Title: TGGT1_309590 (Rhoptry protein ROP1) in Toxoplasma gondii

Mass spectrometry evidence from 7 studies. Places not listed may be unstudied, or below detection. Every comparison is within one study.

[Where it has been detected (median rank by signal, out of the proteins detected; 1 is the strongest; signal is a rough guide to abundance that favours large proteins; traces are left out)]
- tachyzoites: rank 25 of 4400 (3 studies, 11 to 160)
- cultured cells: rank 38 of 2600 (1 study)

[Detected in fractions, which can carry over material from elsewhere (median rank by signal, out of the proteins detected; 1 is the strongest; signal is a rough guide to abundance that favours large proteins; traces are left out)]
- tachyzoites, exosomes: rank 31 of 320 (1 study)
- tachyzoites, ectosomes: rank 53 of 230 (1 study)
- tachyzoites, vesicle-depleted supernatant: rank 120 of 510 (1 study)
- tachyzoites, cytoskeleton: rank 180 of 980 (1 study)

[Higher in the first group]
- cultured human cells; Toxoplasma gondii infection vs uninfected: quantified only in infected (n=6)
- mitochondria enriched from cultured human cells; Toxoplasma gondii infection vs uninfected: quantified only in infected (n=3)